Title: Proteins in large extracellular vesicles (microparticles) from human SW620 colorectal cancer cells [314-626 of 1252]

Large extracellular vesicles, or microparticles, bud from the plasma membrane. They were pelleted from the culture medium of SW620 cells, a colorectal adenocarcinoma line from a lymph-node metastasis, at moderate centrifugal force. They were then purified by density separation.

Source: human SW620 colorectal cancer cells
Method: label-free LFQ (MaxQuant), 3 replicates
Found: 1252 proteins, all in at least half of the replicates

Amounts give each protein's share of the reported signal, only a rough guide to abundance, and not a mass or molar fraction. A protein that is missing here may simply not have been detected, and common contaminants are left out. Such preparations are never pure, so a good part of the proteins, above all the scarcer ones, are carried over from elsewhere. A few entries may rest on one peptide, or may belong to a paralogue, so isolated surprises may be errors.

314. Mitotic interactor and substrate of PLK1 (MISP) — 290 ppm, usual location: cell junction and focal adhesion
315. Small ribosomal subunit protein eS4, X isoform (RPS4X) — 290 ppm, usual location: cytoplasm and nucleus
316. LIM domain only protein 7 (LMO7) — 290 ppm
317. EF-hand domain-containing protein D2 (EFHD2) — 280 ppm, usual location: membrane raft
318. Gelsolin (GSN) — 280 ppm
319. Lipolysis-stimulated lipoprotein receptor (LSR) — 280 ppm
320. Myoferlin (MYOF) — 280 ppm, usual location: cell membrane and nucleus
321. Glycogen phosphorylase, brain form (PYGB) — 280 ppm
322. Adenine phosphoribosyltransferase (APRT) — 280 ppm, usual location: cytoplasm
323. Phosphatidylinositol transfer protein beta isoform (PITPNB) — 280 ppm, usual location: Golgi and endoplasmic reticulum
324. Proliferation-associated protein 2G4 (PA2G4) — 270 ppm, usual location: cytoplasm and nucleus
325. Hsc70-interacting protein (ST13) — 270 ppm, usual location: cytoplasm
326. Formin-like protein 2 (FMNL2) — 270 ppm, usual location: cytoplasm
327. Ubiquitin-conjugating enzyme E2 N (UBE2N) — 270 ppm, usual location: nucleus and cytoplasm
328. Protein disulfide-isomerase (P4HB) — 270 ppm, usual location: endoplasmic reticulum and melanosome
329. Aspartate aminotransferase, cytoplasmic (GOT1) — 270 ppm, usual location: cytoplasm
330. Catenin alpha-2 (CTNNA2) — 270 ppm, usual location: cell membrane and cytoplasm
331. Protein-L-isoaspartate O-methyltransferase (EC 2.1.1.77) (PCMT1) — 270 ppm
332. Epidermal growth factor receptor kinase substrate 8-like protein 3 (EPS8L3) — 260 ppm, usual location: cytoplasm
333. Integrin beta-5 (ITGB5) — 260 ppm, usual location: cell membrane
334. Small ribosomal subunit protein uS15 (RPS13) — 260 ppm, usual location: cytoplasm and nucleus
335. Focadhesin (FOCAD) — 260 ppm, seen in 2 of 3, usual location: cell junction and focal adhesion
336. Band 4.1-like protein 1 (EPB41L1) — 260 ppm, usual location: cytoplasm and cytoskeleton
337. Annexin A11 (ANXA11) — 260 ppm, usual location: cytoplasm and melanosome
338. Inosine-5'-monophosphate dehydrogenase 2 (IMPDH2) — 260 ppm, usual location: cytoplasm and nucleus
339. Large ribosomal subunit protein uL10 (RPLP0) — 250 ppm, usual location: nucleus and cytoplasm
340. Vacuolar protein sorting-associated protein 35 (VPS35) — 250 ppm, usual location: cytoplasm and membrane
341. Tyrosine-protein kinase (EC 2.7.10.2) (YES1) — 250 ppm
342. Trifunctional purine biosynthetic protein adenosine-3 (GART) — 250 ppm
343. Integrin alpha-5 (ITGA5) — 250 ppm, usual location: cell membrane and cell junction
344. Heat shock protein 105 kDa (HSPH1) — 250 ppm, usual location: cytoplasm
345. Ran-specific GTPase-activating protein (RANBP1) — 250 ppm
346. Dedicator of cytokinesis protein 6 (DOCK6) — 240 ppm, usual location: cytoplasm and perinuclear region
347. Small ribosomal subunit protein uS4 (RPS9) — 240 ppm, usual location: cytoplasm and nucleus
348. Peptidyl-prolyl cis-trans isomerase B (PPIB) — 240 ppm, usual location: virion and endoplasmic reticulum
349. Protein NDRG3 (NDRG3) — 240 ppm
350. Receptor-type tyrosine-protein phosphatase F (PTPRF) — 240 ppm, usual location: membrane
351. Hepatocyte growth factor receptor (MET) — 240 ppm, usual location: membrane and secreted
352. Tropomodulin-3 (TMOD3) — 240 ppm, usual location: cytoplasm and cytoskeleton
353. Small ribosomal subunit protein eS1 (RPS3A) — 230 ppm, usual location: cytoplasm and nucleus
354. Thioredoxin domain-containing protein 17 (TXNDC17) — 230 ppm, usual location: cytoplasm
355. Calcyclin-binding protein (CACYBP) — 230 ppm, usual location: nucleus and cytoplasm
356. CD59 glycoprotein (CD59) — 230 ppm
357. Receptor-type tyrosine-protein phosphatase alpha (PTPRA) — 230 ppm, usual location: cell membrane and cell junction
358. FERM, RhoGEF and pleckstrin domain-containing protein 1 (FARP1) — 230 ppm
359. Septin 11, isoform CRA_b (Septin-11) (SEPTIN11) — 230 ppm
360. Calpain small subunit 1 (CAPNS1) — 230 ppm, usual location: cytoplasm and cell membrane
361. Small ribosomal subunit protein eS7 (RPS7) — 230 ppm, usual location: cytoplasm and cytoskeleton
362. Ephrin type-B receptor 2 (EPHB2) — 230 ppm, usual location: cell membrane and cell projection
363. Gamma-enolase (ENO2) — 230 ppm, usual location: cytoplasm and cell membrane
364. Sorbitol dehydrogenase (SORD) — 230 ppm, usual location: mitochondrion and cell projection
365. Large ribosomal subunit protein eL6 (RPL6) — 230 ppm, usual location: cytoplasm and cytosol
366. C-Maf-inducing protein (CMIP) — 230 ppm, usual location: nucleus and cytoplasm
367. Adenosine 5'-monophosphoramidase HINT1 (HINT1) — 230 ppm, usual location: cytoplasm and nucleus
368. Cystatin-B (CSTB) — 220 ppm, usual location: cytoplasm and nucleus
369. CD151 antigen (CD151) — 220 ppm, usual location: cell membrane
370. Scaffold protein ILK (ILK) — 220 ppm, usual location: cell junction and focal adhesion
371. Solute carrier family 2, facilitated glucose transporter member 3 (SLC2A3) — 220 ppm, usual location: cell membrane and perikaryon
372. 6-phosphogluconolactonase (PGLS) — 220 ppm, usual location: cytoplasm
373. Staphylococcal nuclease domain-containing protein 1 (SND1) — 220 ppm, usual location: cytoplasm and nucleus
374. Poly(rC)-binding protein 1 (PCBP1) — 220 ppm, usual location: nucleus and cytoplasm
375. Peptidyl-prolyl cis-trans isomerase FKBP1A (FKBP1A) — 220 ppm, usual location: cytoplasm and cytosol
376. ATP-dependent RNA helicase DDX3X (DDX3X) — 210 ppm
377. Calreticulin (CALR) — 210 ppm, usual location: endoplasmic reticulum and cytoplasm
378. Plexin-D1 (PLXND1) — 210 ppm, usual location: cell membrane and cell projection
379. RuvB-like 1 (RUVBL1) — 210 ppm, usual location: nucleus and nucleoplasm
380. Small ribosomal subunit protein uS5 (RPS2) — 210 ppm, usual location: cytoplasm and nucleus
381. Serine/threonine-protein phosphatase 2A catalytic subunit alpha isoform (PPP2CA) — 210 ppm, usual location: cytoplasm and nucleus
382. Heterogeneous nuclear ribonucleoprotein K (HNRNPK) — 210 ppm, usual location: cytoplasm and nucleus
383. PDZ domain-containing protein GIPC1 (GIPC1) — 210 ppm, usual location: cytoplasm and membrane
384. Plakophilin-2 (PKP2) — 210 ppm, usual location: nucleus and cell junction
385. S-methyl-5'-thioadenosine phosphorylase (EC 2.4.2.28) (5'-methylthioadenosine phosphorylase) (MTA phosphorylase) (MTAP) (MTAPase) (MTAP) — 210 ppm
386. Small ribosomal subunit protein uS9 (RPS16) — 210 ppm, usual location: cytoplasm and nucleus
387. 1-phosphatidylinositol 4,5-bisphosphate phosphodiesterase beta-3 (PLCB3) — 210 ppm, usual location: cytoplasm and membrane
388. Proteasome activator complex subunit 1 (PSME1) — 200 ppm
389. Annexin A6 (ANXA6) — 200 ppm, usual location: cytoplasm and melanosome
390. Sodium-coupled neutral amino acid symporter 2 (SLC38A2) — 200 ppm, usual location: cell membrane
391. Ras-related protein Rap-2c (RAP2C) — 200 ppm, usual location: cytoplasm and recycling endosome membrane
392. Dedicator of cytokinesis protein 7 (DOCK7) — 200 ppm, usual location: cell projection and axon
393. Guanine nucleotide-binding protein subunit alpha-11 (GNA11) — 200 ppm, usual location: cell membrane and cytoplasm
394. Cytoplasmic dynein 2 heavy chain 1 (DYNC2H1) — 200 ppm, usual location: cytoplasm and cytoskeleton
395. Small ribosomal subunit protein eS8 (RPS8) — 200 ppm, usual location: cytoplasm and membrane
396. Platelet-activating factor acetylhydrolase IB subunit alpha1 (PAFAH1B3) — 200 ppm, usual location: cytoplasm
397. Large ribosomal subunit protein uL1 (RPL10A) — 200 ppm, usual location: cytoplasm
398. Erbin (ERBIN) — 200 ppm, usual location: cell junction and hemidesmosome
399. Farnesyl pyrophosphate synthase (FDPS) — 200 ppm, usual location: cytoplasm
400. Serine/threonine-protein kinase PAK 2 (PAK2) — 200 ppm, usual location: cytoplasm and nucleus
401. Large ribosomal subunit protein uL30 (RPL7) — 200 ppm, usual location: cytoplasm
402. Glucose-6-phosphate 1-dehydrogenase (G6PD) — 200 ppm, usual location: cytoplasm and cytosol
403. Neprilysin (MME) — 200 ppm, usual location: cell membrane
404. Ras-related protein R-Ras2 (RRAS2) — 200 ppm, usual location: cell membrane and Golgi
405. Calpain-1 catalytic subunit (CAPN1) — 200 ppm, usual location: cytoplasm and cell membrane
406. Leukocyte elastase inhibitor (SERPINB1) — 190 ppm, usual location: secreted and cytoplasm
407. Exportin-1 (XPO1) — 190 ppm, usual location: cytoplasm and nucleus
408. Leukotriene A-4 hydrolase (LTA4H) — 190 ppm, usual location: cytoplasm
409. Solute carrier family 12 member 7 (SLC12A7) — 190 ppm, usual location: cell membrane
410. Platelet-activating factor acetylhydrolase IB subunit alpha2 (PAFAH1B2) — 190 ppm, usual location: cytoplasm
411. Lactoylglutathione lyase (GLO1) — 190 ppm
412. Calpain-2 catalytic subunit (CAPN2) — 190 ppm, usual location: cytoplasm and cell membrane
413. Disintegrin and metalloproteinase domain-containing protein 10 (ADAM10) — 190 ppm, usual location: cell membrane and Golgi
414. Ras-related protein Rab-35 (RAB35) — 190 ppm, usual location: cell membrane and membrane
415. Thioredoxin-interacting protein (TXNIP) — 190 ppm, usual location: cytoplasm and nucleus
416. Small ribosomal subunit protein uS13 (RPS18) — 190 ppm, usual location: cytoplasm
417. Proliferating cell nuclear antigen (PCNA) — 190 ppm, usual location: nucleus
418. Coactosin-like protein (COTL1) — 190 ppm, usual location: cytoplasm and cytoskeleton
419. Elongation factor 1-alpha 2 (EEF1A2) — 180 ppm, usual location: endoplasmic reticulum
420. Aldo-keto reductase family 1 member C3 (Aldo-keto reductase family 1, member C3 (3-alpha hydroxysteroid dehydrogenase, type II), isoform CRA_a) (AKR1C3) — 180 ppm
421. Claudin-1 (CLDN1) — 180 ppm, usual location: cell junction and tight junction
422. CD276 antigen (CD276) — 180 ppm, usual location: membrane
423. Serine/threonine-protein kinase mTOR (MTOR) — 180 ppm, usual location: lysosome and endoplasmic reticulum
424. Ribose-phosphate pyrophosphokinase 2 (PRPS2) — 180 ppm
425. Glyoxalase domain-containing protein 4 (GLOD4) — 180 ppm, usual location: mitochondrion
426. Programmed cell death protein 6 (PDCD6) — 180 ppm, usual location: endoplasmic reticulum and cytoplasmic vesicle
427. Syntaxin-4 (STX4) — 180 ppm, usual location: cell membrane and cell projection
428. Tryptophan--tRNA ligase, cytoplasmic (WARS1) — 180 ppm, usual location: cytoplasm
429. Dihydropyrimidinase-related protein 3 (DPYSL3) — 180 ppm, usual location: cytoplasm and cell projection
430. Adapter molecule crk (CRK) — 180 ppm, usual location: cytoplasm and cell membrane
431. Calnexin (CANX) — 180 ppm, usual location: endoplasmic reticulum and mitochondrion
432. Guanine nucleotide-binding protein G(I)/G(S)/G(O) subunit gamma-12 (GNG12) — 180 ppm, usual location: cell membrane
433. PDZ and LIM domain protein 5 (PDLIM5) — 180 ppm, usual location: postsynaptic density and presynapse
434. Receptor-type tyrosine-protein phosphatase eta (PTPRJ) — 180 ppm, usual location: cell membrane and cell projection
435. Tight junction protein ZO-1 (TJP1) — 170 ppm
436. Activator of 90 kDa heat shock protein ATPase homolog 1 (AHSA1) — 170 ppm, usual location: cytoplasm and cytosol
437. Anoctamin-6 (ANO6) — 170 ppm, usual location: cell membrane
438. Cell adhesion molecule CEACAM1 (CEACAM1) — 170 ppm, usual location: cell membrane and lateral cell membrane
439. Aspartate aminotransferase, mitochondrial (GOT2) — 170 ppm, usual location: mitochondrion and cell membrane
440. Annexin A7 (ANXA7) — 170 ppm
441. Ras-related protein Rab-5B (RAB5B) — 170 ppm, usual location: cell membrane and early endosome membrane
442. Protein S100-A16 (S100A16) — 170 ppm, usual location: nucleus and nucleolus
443. Ras-related protein Rab-14 (RAB14) — 170 ppm, usual location: recycling endosome and early endosome membrane
444. LIM domain and actin-binding protein 1 (LIMA1) — 170 ppm, usual location: cytoplasm and cell junction
445. 182 kDa tankyrase-1-binding protein (TNKS1BP1) — 170 ppm, usual location: nucleus and cytoplasm
446. Tight junction protein 2 (TJP2) — 170 ppm, usual location: cell junction and adherens junction
447. Ubiquitin-conjugating enzyme E2 K (UBE2K) — 170 ppm, usual location: cytoplasm
448. Putative protein-lysine deacylase ABHD14B (ABHD14B) — 170 ppm, usual location: cytoplasm and nucleus
449. Beta-2-microglobulin (B2M) — 170 ppm, usual location: secreted and cell surface
450. Flotillin-2 (HCG1998851, isoform CRA_h) (FLOT2) — 170 ppm
451. ADP-sugar pyrophosphatase (NUDT5) — 170 ppm
452. Na(+)/H(+) exchange regulatory cofactor NHE-RF2 (NHERF2) — 160 ppm, usual location: endomembrane system and nucleus
453. Synaptobrevin homolog YKT6 (YKT6) — 160 ppm, usual location: cytoplasm and cytosol
454. Crk-like protein (CRKL) — 160 ppm
455. Ras suppressor protein 1 (RSU1) — 160 ppm
456. Aspartate--tRNA ligase, cytoplasmic (DARS1) — 160 ppm, usual location: cytoplasm and cytosol
457. Ubiquitin-conjugating enzyme E2 L3 (UBE2L3) — 160 ppm, usual location: nucleus and cytoplasm
458. SH3 domain-binding glutamic acid-rich-like protein 3 (SH3BGRL3) — 160 ppm, usual location: cytoplasm and cytosol
459. Glutaredoxin-3 (GLRX3) — 160 ppm, usual location: cytoplasm and cytosol
460. Protein S100-A13 (S100A13) — 160 ppm, usual location: cytoplasm and secreted
461. Pleckstrin-2 (PLEK2) — 160 ppm, usual location: cell projection and lamellipodium membrane
462. Non-specific serine/threonine protein kinase (EC 2.7.11.1) (MARK2) — 160 ppm
463. Lactadherin (MFGE8) — 160 ppm, usual location: membrane and secreted
464. Abl interactor 2 (ABI2) — 160 ppm
465. Glucosamine-6-phosphate deaminase 1 (GNPDA1) — 160 ppm, usual location: cytoplasm
466. Myotubularin-related protein 5 (SBF1) — 160 ppm, usual location: cytoplasm and perinuclear region
467. Unconventional myosin-Ie (MYO1E) — 160 ppm, usual location: cytoplasm and cytoskeleton
468. Glypican-4 (GPC4) — 160 ppm, usual location: cell membrane and secreted
469. Stathmin (STMN1) — 160 ppm, usual location: cytoplasm and cytoskeleton
470. Heterogeneous nuclear ribonucleoprotein Q (SYNCRIP) — 160 ppm, usual location: cytoplasm and microsome
471. Tyrosine--tRNA ligase, cytoplasmic (YARS1) — 160 ppm, usual location: cytoplasm and nucleus
472. DnaJ homolog subfamily C member 5 (DNAJC5) — 150 ppm, usual location: cytoplasm and cytosol
473. Serine/threonine-protein kinase 26 (cDNA FLJ90669 fis, clone PLACE1005519, moderately similar to Homo sapiens STE20-like kinase 3 (mst-3) mRNA) (STK26) — 150 ppm
474. Glutathione synthetase (GSS) — 150 ppm
475. Large ribosomal subunit protein eL8 (RPL7A) — 150 ppm, usual location: cytoplasm
476. Ras-related protein Rab-22A (RAB22A) — 150 ppm, usual location: endosome membrane and cell membrane
477. Glutamine--fructose-6-phosphate aminotransferase [isomerizing] 1 (GFPT1) — 150 ppm
478. Prostaglandin E synthase 3 (PTGES3) — 150 ppm, usual location: cytoplasm
479. RuvB-like 2 (RUVBL2) — 150 ppm, usual location: nucleus and nucleoplasm
480. Tax1-binding protein 3 (TAX1BP3) — 150 ppm, usual location: cytoplasm and nucleus
481. Serpin B6 (Serpin peptidase inhibitor, clade B (Ovalbumin), member 6, isoform CRA_d) (SERPINB6) — 150 ppm
482. 60S ribosomal protein L18 (RPL18) — 150 ppm
483. Ras-related protein Rab-2A (RAB2A) — 150 ppm, usual location: endoplasmic reticulum and melanosome
484. 1-phosphatidylinositol 4,5-bisphosphate phosphodiesterase delta-3 (PLCD3) — 150 ppm, usual location: membrane and cytoplasm
485. Tyrosine-protein kinase JAK1 (JAK1) — 150 ppm, usual location: endomembrane system
486. Junctional adhesion molecule A (F11R) — 140 ppm, usual location: cell junction and tight junction
487. Tyrosine-protein kinase Lyn (LYN) — 140 ppm, usual location: cell membrane and nucleus
488. Large ribosomal subunit protein uL3 (RPL3) — 140 ppm, usual location: nucleus and nucleolus
489. Dual specificity mitogen-activated protein kinase kinase 1 (MAP2K1) — 140 ppm, usual location: cytoplasm and cytoskeleton
490. Phospholipid scramblase 3 (PLSCR3) — 140 ppm, usual location: mitochondrion and nucleus
491. Rho-related GTP-binding protein RhoB (RHOB) — 140 ppm, usual location: late endosome membrane and cell membrane
492. Macrophage-capping protein (CAPG) — 140 ppm, usual location: nucleus and cytoplasm
493. Copine-1 (CPNE1) — 140 ppm
494. Plasma membrane calcium-transporting ATPase 4 (ATP2B4) — 140 ppm, usual location: cell membrane and cell projection
495. Inosine triphosphate pyrophosphatase (ITPA) — 140 ppm, usual location: cytoplasm
496. GTPase NRas (NRAS) — 140 ppm, usual location: cell membrane and Golgi
497. Elongation factor 1-beta (EEF1B2) — 140 ppm
498. Elongation factor 1-delta (EEF1D) — 140 ppm
499. Proteasome subunit alpha type-7 (PSMA7) — 140 ppm, usual location: cytoplasm and nucleus
500. Rho family-interacting cell polarization regulator 1 (RIPOR1) — 140 ppm, usual location: cytoplasm and Golgi
501. Ras-related protein Rab-1B (RAB1B) — 140 ppm, usual location: cytoplasm and membrane
502. Leucine-rich repeat-containing protein 57 (LRRC57) — 140 ppm, usual location: membrane
503. Myosin light chain 1/3, skeletal muscle isoform (MYL1) — 140 ppm
504. Isoleucine--tRNA ligase, cytoplasmic (IARS1) — 140 ppm, usual location: cytoplasm and cytosol
505. Ubiquitin thioesterase OTUB1 (OTUB1) — 140 ppm
506. Stimulated by retinoic acid gene 6 protein homolog (STRA6) — 140 ppm
507. Small ribosomal subunit protein uS17 (RPS11) — 130 ppm, usual location: cytoplasm and nucleus
508. Acidic fibroblast growth factor intracellular-binding protein (FIBP) — 130 ppm, usual location: nucleus and endomembrane system
509. Asparagine synthetase [glutamine-hydrolyzing] (ASNS) — 130 ppm
510. Palmitoyltransferase ZDHHC5 (ZDHHC5) — 130 ppm, usual location: cell membrane and synapse
511. POTE ankyrin domain family member E (POTEE) — 130 ppm
512. Malignant T-cell-amplified sequence 1 (MCTS1) — 130 ppm, usual location: cytoplasm
513. DnaJ homolog subfamily A member 1 (DNAJA1) — 130 ppm, usual location: membrane and cytoplasm
514. Carbonyl reductase [NADPH] 1 (CBR1) — 130 ppm, usual location: cytoplasm
515. Ribonucleoside-diphosphate reductase large subunit (RRM1) — 130 ppm, usual location: cytoplasm
516. Golgin subfamily A member 7 (GOLGA7) — 130 ppm, usual location: Golgi
517. Syntaxin-binding protein 2 (STXBP2) — 130 ppm
518. IST1 homolog (IST1) — 130 ppm, usual location: cytoplasmic vesicle and cytoplasm
519. Unconventional myosin-XVB (MYO15B) — 130 ppm
520. Dihydropteridine reductase (QDPR) — 130 ppm
521. Myeloid-associated differentiation marker (MYADM) — 130 ppm, usual location: membrane
522. Large ribosomal subunit protein uL11 (RPL12) — 130 ppm, usual location: cytoplasm
523. Rho GTPase-activating protein 18 (ARHGAP18) — 130 ppm, usual location: cytoplasm
524. Large ribosomal subunit protein uL18 (RPL5) — 130 ppm, usual location: cytoplasm and nucleus
525. Nuclear migration protein nudC (NUDC) — 130 ppm, usual location: cytoplasm and cytoskeleton
526. Claudin-3 (CLDN3) — 130 ppm, usual location: cell junction and tight junction
527. Glia maturation factor beta (GMFB) — 130 ppm
528. Proteasome subunit alpha type (EC 3.4.25.1) (PSMA6) — 120 ppm
529. Polypyrimidine tract-binding protein 1 (PTBP1) — 120 ppm, usual location: nucleus
530. Fermitin family homolog 1 (FERMT1) — 120 ppm, usual location: cytoplasm and cytoskeleton
531. RPS10-NUDT3 readthrough (RPS10-NUDT3) — 120 ppm
532. Cytoplasmic FMR1-interacting protein 2 (CYFIP2) — 120 ppm
533. Lysine--tRNA ligase (KARS1) — 120 ppm, usual location: cytoplasm and cytosol
534. Ras-related protein Rap-1A (RAP1A) — 120 ppm, usual location: cell membrane and cytoplasm
535. Guanine nucleotide-binding protein G(I)/G(S)/G(O) subunit gamma-5 (GNG5) — 120 ppm, usual location: cell membrane
536. Choline transporter-like protein 1 (SLC44A1) — 120 ppm, usual location: cell membrane and mitochondrion
537. Dolichyl-diphosphooligosaccharide--protein glycosyltransferase subunit 1 (RPN1) — 120 ppm, usual location: endoplasmic reticulum and melanosome
538. Dipeptidyl peptidase 3 (EC 3.4.14.4) (Dipeptidyl aminopeptidase III) (Dipeptidyl peptidase III) (DPP3) — 120 ppm
539. Paladin (PALD1) — 120 ppm, usual location: cytoplasm and cytosol
540. Small ribosomal subunit protein uS8 (RPS15A) — 120 ppm, usual location: cytoplasm and nucleus
541. S-formylglutathione hydrolase (ESD) — 120 ppm, usual location: cytoplasm and cytoplasmic vesicle
542. Cell surface hyaluronidase CEMIP2 (CEMIP2) — 120 ppm, usual location: cell membrane
543. HLA class I histocompatibility antigen, B alpha chain (HLA-B) — 120 ppm, usual location: cell membrane and endoplasmic reticulum
544. Protein disulfide-isomerase A4 (PDIA4) — 120 ppm, usual location: endoplasmic reticulum and melanosome
545. Kinesin-1 heavy chain (KIF5B) — 120 ppm, usual location: cytoplasm and cytoskeleton
546. Ladinin-1 (Lad-1) (LAD1) — 120 ppm
547. Protein PALS2 (PALS2) — 120 ppm, usual location: membrane
548. Very-long-chain 3-oxoacyl-CoA reductase (HSD17B12) — 120 ppm, usual location: endoplasmic reticulum
549. Tubulin alpha-4A chain (TUBA4A) — 120 ppm, usual location: cytoplasm and cytoskeleton
550. Proteasome subunit alpha type-1 (PSMA1) — 120 ppm, usual location: cytoplasm and nucleus
551. Large ribosomal subunit protein eL27 (RPL27) — 120 ppm, usual location: cytoplasm and cytosol
552. D-3-phosphoglycerate dehydrogenase (PHGDH) — 110 ppm
553. Gamma-soluble NSF attachment protein (NAPG) — 110 ppm, usual location: membrane and Golgi
554. Proteasome activator complex subunit 2 (PSME2) — 110 ppm
555. Glyoxylate reductase/hydroxypyruvate reductase (GRHPR) — 110 ppm
556. Receptor-type tyrosine-protein phosphatase kappa (PTPRK) — 110 ppm
557. MOB kinase activator 1A (MOB1A) — 110 ppm
558. cAMP-dependent protein kinase type I-alpha regulatory subunit (PRKAR1A) — 110 ppm, usual location: cell membrane
559. Platelet-activating factor acetylhydrolase IB subunit beta (PAFAH1B1) — 110 ppm, usual location: cytoplasm and cytoskeleton
560. Small ribosomal subunit protein uS10 (RPS20) — 110 ppm, usual location: cytoplasm
561. Tubulin alpha chain (TUBA1C) — 110 ppm
562. ADP-ribosylation factor-like protein 3 (ARL3) — 110 ppm, usual location: Golgi and cytoplasm
563. AP-2 complex subunit alpha-2 (AP2A2) — 110 ppm, usual location: cell membrane and membrane
564. Nicastrin (NCSTN) — 110 ppm, usual location: membrane and cytoplasmic vesicle membrane
565. Cellular retinoic acid-binding protein 2 (CRABP2) — 110 ppm, usual location: cytoplasm and endoplasmic reticulum
566. Large ribosomal subunit protein uL13 (RPL13A) — 110 ppm, usual location: cytoplasm
567. Adenylate kinase 2, mitochondrial (AK 2) (EC 2.7.4.3) (ATP-AMP transphosphorylase 2) (ATP:AMP phosphotransferase) (Adenylate monophosphate kinase) (AK2) — 110 ppm
568. Tumor susceptibility gene 101 protein (TSG101) — 110 ppm, usual location: cytoplasm and early endosome membrane
569. Guanine nucleotide-binding protein G(I)/G(S)/G(O) subunit gamma-4 (GNG4) — 110 ppm, usual location: cell membrane
570. DnaJ homolog subfamily B member 1 (DNAJB1) — 110 ppm, usual location: cytoplasm and nucleus
571. Ubiquitin carboxyl-terminal hydrolase isozyme L3 (UCHL3) — 110 ppm, usual location: cytoplasm
572. Small ribosomal subunit protein eS12 (RPS12) — 110 ppm, usual location: cytoplasm and nucleus
573. Coatomer subunit alpha (COPA) — 110 ppm, usual location: cytoplasm and Golgi
574. Serine/threonine-protein kinase MRCK beta (CDC42BPB) — 110 ppm, usual location: cytoplasm and cell membrane
575. 60S ribosomal protein L17 (RPL17) — 110 ppm
576. Spermine synthase (SMS) — 110 ppm
577. Alpha-centractin (ACTR1A) — 110 ppm, usual location: cytoplasm and cytoskeleton
578. Specifically androgen-regulated gene protein (SARG) — 110 ppm, usual location: cytoplasm
579. Alpha-parvin (Parvin, alpha, isoform CRA_c) (PARVA) — 110 ppm
580. ATP-dependent 6-phosphofructokinase, liver type (PFKL) — 110 ppm, usual location: cytoplasm
581. ARHGAP12 protein (Rho GTPase-activating protein 12) (ARHGAP12) — 110 ppm
582. Suppressor of tumorigenicity 14 protein (ST14) — 110 ppm, usual location: membrane
583. Myelin protein zero-like protein 1 (MPZL1) — 100 ppm, usual location: membrane
584. Alpha-actinin-4 (ACTN4) — 100 ppm
585. Ral GTPase-activating protein subunit alpha-2 (RALGAPA2) — 100 ppm, seen in 2 of 3
586. PDZ and LIM domain protein 7 (PDLIM7) — 100 ppm, usual location: cytoplasm and cytoskeleton
587. Protein MTSS 2 (MTSS2) — 100 ppm, usual location: cytoplasm and cell projection
588. Proton-coupled zinc antiporter SLC30A1 (SLC30A1) — 100 ppm, usual location: cell membrane and basolateral cell membrane
589. Proteasome subunit alpha type-2 (PSMA2) — 100 ppm, usual location: cytoplasm and nucleus
590. Tumor necrosis factor receptor superfamily member 10B (TNFRSF10B) — 100 ppm, usual location: membrane
591. Protein disulfide-isomerase A6 (PDIA6) — 100 ppm, usual location: endoplasmic reticulum and cell membrane
592. Ras-related protein Rab-8A (RAB8A) — 100 ppm, usual location: cell membrane and Golgi
593. Heterogeneous nuclear ribonucleoprotein D0 (HNRNPD) — 100 ppm, usual location: nucleus and cytoplasm
594. Eukaryotic translation initiation factor 6 (EIF6) — 100 ppm, usual location: cytoplasm and nucleus
595. Eukaryotic translation initiation factor 4H (EIF4H) — 100 ppm, usual location: cytoplasm and perinuclear region
596. Dynein light chain 1, cytoplasmic (DYNLL1) — 100 ppm, usual location: cytoplasm and cytoskeleton
597. MAGUK p55 subfamily member 7 (MPP7) — 100 ppm, usual location: membrane and lateral cell membrane
598. Extended synaptotagmin-1 (ESYT1) — 100 ppm, usual location: endoplasmic reticulum and cell membrane
599. Triokinase/FMN cyclase (TKFC) — 100 ppm
600. Tubulin beta-3 chain (TUBB3) — 98 ppm, usual location: cytoplasm and cytoskeleton
601. ATP-dependent RNA helicase DDX19A (DDX19A) — 98 ppm, usual location: cytoplasm and nucleus
602. Syntaxin-3 (STX3) — 98 ppm
603. Casein kinase II subunit alpha (CSNK2A1) — 97 ppm
604. Copine-3 (CPNE3) — 97 ppm, usual location: nucleus and cytoplasm
605. Ribonuclease inhibitor (RNH1) — 97 ppm, usual location: cytoplasm and nucleus
606. Serine--tRNA ligase, cytoplasmic (SARS) — 97 ppm
607. Proteasome subunit alpha type-5 (PSMA5) — 96 ppm, usual location: cytoplasm and nucleus
608. Serine-threonine kinase receptor-associated protein (STRAP) — 96 ppm, usual location: cytoplasm and nucleus
609. Neurofibromin (NF1) — 96 ppm, usual location: nucleus and nucleolus
610. Aflatoxin B1 aldehyde reductase member 2 (AKR7A2) — 96 ppm
611. Myotrophin (MTPN) — 96 ppm, usual location: cytoplasm and nucleus
612. Metastasis-associated in colon cancer protein 1 (MACC1) — 96 ppm, usual location: cytoplasm and nucleus
613. 60S ribosomal protein L10 (RPL10) — 96 ppm
614. Septin 6, isoform CRA_b (Septin-6) (SEPT6) — 96 ppm
615. Pterin-4-alpha-carbinolamine dehydratase (PCBD1) — 95 ppm, usual location: cytoplasm and nucleus
616. Sorting nexin-9 (SNX9) — 95 ppm, usual location: cytoplasmic vesicle membrane and cell membrane
617. Spectrin beta chain, non-erythrocytic 2 (SPTBN2) — 95 ppm, usual location: cytoplasm and cytoskeleton
618. Volume-regulated anion channel subunit LRRC8A (LRRC8A) — 94 ppm, usual location: cell membrane and lysosome
619. 60S ribosomal protein L14 (RPL14) — 94 ppm
620. Desmoplakin (DSP) — 94 ppm, usual location: cell junction and desmosome
621. Protein BRICK1 (BRK1) — 94 ppm, usual location: cytoplasm and cytoskeleton
622. DnaJ homolog subfamily A member 2 (DNAJA2) — 94 ppm, usual location: membrane
623. Phosphoserine phosphatase (PSPH) — 93 ppm
624. Proteasome subunit beta type-2 (PSMB2) — 93 ppm, usual location: cytoplasm and nucleus
625. Phosphatidylinositol 3,4,5-trisphosphate 5-phosphatase 1 (INPP5D) — 93 ppm, usual location: cytoplasm and cell membrane
626. Nicotinamide phosphoribosyltransferase (NAMPT) — 93 ppm, usual location: nucleus and cytoplasm